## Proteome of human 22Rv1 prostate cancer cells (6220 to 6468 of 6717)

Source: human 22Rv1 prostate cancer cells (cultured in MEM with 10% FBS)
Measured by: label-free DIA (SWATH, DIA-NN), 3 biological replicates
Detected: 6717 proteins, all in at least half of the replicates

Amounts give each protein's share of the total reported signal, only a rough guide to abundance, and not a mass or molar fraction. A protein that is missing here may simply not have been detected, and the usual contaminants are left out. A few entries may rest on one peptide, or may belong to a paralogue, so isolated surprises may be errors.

| gene name | amount (ppm) |
| --- | --- |
| STK4 | 6.8 |
| RUNDC1 | 6.8 |
| ARSD | 6.8 |
| FAM210B | 6.8 |
| SNX29 | 6.8 |
| DYNC2I2 | 6.8 |
| RRAS | 6.8 |
| MAP3K7 | 6.8 |
| SNAPC4 | 6.7 |
| CALCOCO1 | 6.7 |
| NDST1 | 6.7 |
| FAM234B | 6.7 |
| RPS6KA4 | 6.7 |
| R3HDM2 | 6.7 |
| FBXO45 | 6.7 |
| ADGRE5 | 6.7 |
| TXNIP | 6.7 |
| TMEM17 | 6.7 |
| PLEKHA1 | 6.7 |
| MAPK7 | 6.7 |
| DGKE | 6.7 |
| MAPDA | 6.6 |
| KIAA1671 | 6.6 |
| EPDR1 | 6.6 |
| SMAD5 | 6.6 |
| SORL1 | 6.6 |
| WDFY3 | 6.6 |
| SSNA1 | 6.6 |
| STX2 | 6.6 |
| SLC25A46 | 6.6 |
| WLS | 6.6 |
| ATP5PF | 6.5 |
| OSCP1 | 6.5 |
| ARL6 | 6.5 |
| LIAS | 6.5 |
| NEDD4 | 6.5 |
| MIER3 | 6.5 |
| PRR12 | 6.5 |
| ATF1 | 6.4 |
| LMBRD1 | 6.4 |
| UNC93B1 | 6.4 |
| RDH10 | 6.4 |
| RSL24D1 | 6.4 |
| LRRC58 | 6.4 |
| SHPRH | 6.4 |
| CRYBG3 | 6.4 |
| TMEM181 | 6.4 |
| LRRC1 | 6.4 |
| SMTN | 6.4 |
| TBC1D20 | 6.4 |
| ABCC3 | 6.4 |
| ZNF316 | 6.4 |
| ARG1 | 6.4 |
| PSEN2 | 6.4 |
| VPS35L | 6.4 |
| CDKN2A | 6.3 |
| NEGR1 | 6.3 |
| PLEKHH3 | 6.3 |
| SAP30L | 6.3 |
| SHCBP1 | 6.3 |
| FUNDC1 | 6.3 |
| CDC25C | 6.3 |
| ADGRG6 | 6.3 |
| MED8 | 6.3 |
| EIF2AK3 | 6.3 |
| TRIM16 | 6.3 |
| TNFAIP2 | 6.3 |
| MIB1 | 6.3 |
| WDR24 | 6.3 |
| AK5 | 6.2 |
| DGKH | 6.2 |
| NOTCH3 | 6.2 |
| MEN1 | 6.2 |
| ZNF629 | 6.2 |
| MARCHF6 | 6.2 |
| MSL2 | 6.2 |
| WDR35 | 6.2 |
| PDP2 | 6.2 |
| GPR39 | 6.2 |
| RWDD2B | 6.2 |
| ETV3 | 6.2 |
| TMEM135 | 6.2 |
| FBXO9 | 6.2 |
| NOVA1 | 6.2 |
| DNAJC5 | 6.2 |
| CD109 | 6.1 |
| NAALADL2 | 6.1 |
| SECTM1 | 6.1 |
| AGFG2 | 6.1 |
| HEATR5A | 6.1 |
| ZFYVE26 | 6.1 |
| DMAC2 | 6.1 |
| MAN2C1 | 6.1 |
| ULK1 | 6.1 |
| OSBPL6 | 6.1 |
| CAB39L | 6.1 |
| SLC35F2 | 6.1 |
| MIER1 | 6.1 |
| SYBU | 6.1 |
| SLC6A9 | 6 |
| BLOC1S1 | 6 |
| PXK | 6 |
| TMEM143 | 6 |
| TNS3 | 6 |
| FUT11 | 6 |
| MAGI3 | 6 |
| RIMOC1 | 6 |
| PCDHB8/PCDHB4 | 5.9 |
| ISG20 | 5.9 |
| SYTL1 | 5.9 |
| RAB11FIP5 | 5.9 |
| MPP7 | 5.9 |
| LPIN3 | 5.9 |
| UBTD1 | 5.9 |
| FOXO6 | 5.9 |
| BLTP3A | 5.9 |
| ZNF121 | 5.9 |
| CRYBG2 | 5.9 |
| GLRX | 5.9 |
| CENPL | 5.9 |
| MAF1 | 5.8 |
| ANAPC10 | 5.8 |
| CD58 | 5.8 |
| SMC5 | 5.8 |
| CMPK2 | 5.8 |
| TSC1 | 5.8 |
| MAP4K2 | 5.8 |
| PDS5B | 5.8 |
| FBLL1 | 5.8 |
| SLC43A1 | 5.8 |
| AP5B1 | 5.8 |
| JUND | 5.8 |
| SREBF2 | 5.8 |
| RAVER2 | 5.7 |
| FAM107B | 5.7 |
| METTL2A | 5.7 |
| MPP2 | 5.7 |
| RAD54B | 5.7 |
| NAA40 | 5.7 |
| RNF25 | 5.7 |
| GATAD1 | 5.7 |
| KCTD15 | 5.7 |
| CDK18 | 5.6 |
| PHLDB1 | 5.6 |
| SERINC3 | 5.6 |
| ZBED1 | 5.6 |
| KDM6A | 5.6 |
| PGPEP1 | 5.6 |
| NOTCH2 | 5.6 |
| SARDH | 5.5 |
| TBC1D8 | 5.5 |
| SHROOM2 | 5.5 |
| ASAH2B/ASAH2 | 5.5 |
| PHETA1 | 5.5 |
| CCDC85C | 5.5 |
| RASSF7 | 5.5 |
| EVI5L | 5.5 |
| LPIN2 | 5.5 |
| CPQ | 5.5 |
| NADK | 5.5 |
| TRIO | 5.5 |
| MED6 | 5.5 |
| HDAC8 | 5.5 |
| ESS2 | 5.4 |
| ANTXR1 | 5.4 |
| LRCH1 | 5.4 |
| AP1S3 | 5.4 |
| ITM2C | 5.4 |
| CYTH3 | 5.4 |
| ZFYVE9 | 5.4 |
| SNX13 | 5.4 |
| MBIP | 5.4 |
| INCENP | 5.4 |
| EOGT | 5.4 |
| SMURF2 | 5.3 |
| LYSMD3 | 5.3 |
| ZFC3H1 | 5.3 |
| MAGED4 | 5.3 |
| YIPF2 | 5.3 |
| CCDC71L | 5.3 |
| ABHD6 | 5.3 |
| ZNF281 | 5.3 |
| CEBPZOS | 5.3 |
| HMGCS2 | 5.3 |
| DOLK | 5.3 |
| ZFP36L1 | 5.3 |
| NCOA7 | 5.2 |
| FADS3 | 5.2 |
| SLC41A3 | 5.2 |
| SLC5A6 | 5.2 |
| ZBTB21 | 5.2 |
| POU3F3/POU3F2/POU3F1 | 5.2 |
| SH3KBP1 | 5.2 |
| HCFC2 | 5.2 |
| WDR19 | 5.2 |
| TANGO6 | 5.2 |
| SRSF8 | 5.2 |
| MAP3K20 | 5.2 |
| CTIF | 5.2 |
| FNDC3B | 5.1 |
| HERPUD1 | 5.1 |
| TMEM177 | 5.1 |
| HEATR6 | 5.1 |
| GSTO2 | 5.1 |
| FOXO3 | 5.1 |
| PPP1R3D | 5.1 |
| DDHD1 | 5.1 |
| PTPRK | 5.1 |
| DNA2 | 5.1 |
| BOK | 5.1 |
| ATP7A | 5.1 |
| KIF13A | 5.1 |
| JMJD8 | 5.1 |
| ARHGAP29 | 5.1 |
| EPB41L4B | 5.1 |
| FRMD8 | 5 |
| PSMB9 | 5 |
| PLXDC2 | 5 |
| VPS26C | 5 |
| SULT1C2 | 5 |
| BRD1 | 5 |
| DHRS2 | 5 |
| PPP2R5B | 5 |
| PRMT7 | 4.9 |
| ATG4C | 4.9 |
| MACO1 | 4.9 |
| OAS3 | 4.9 |
| KCNAB2 | 4.9 |
| CCDC97 | 4.9 |
| DOCK11 | 4.9 |
| INPP4A | 4.9 |
| ELF1 | 4.9 |
| NBEAL1 | 4.9 |
| TTC12 | 4.9 |
| NKX3-1 | 4.9 |
| IFFO2 | 4.9 |
| PRKAB2 | 4.9 |
| RALGAPA2 | 4.9 |
| TAPBPL | 4.9 |
| SPHK2 | 4.9 |
| FOXP1 | 4.9 |
| PLEKHG3 | 4.9 |
| BTD | 4.8 |
| GRTP1 | 4.8 |
| FAM185A | 4.8 |
| ORC1 | 4.8 |
| MPZL2 | 4.8 |
| TAF3 | 4.8 |
| ARRB1 | 4.8 |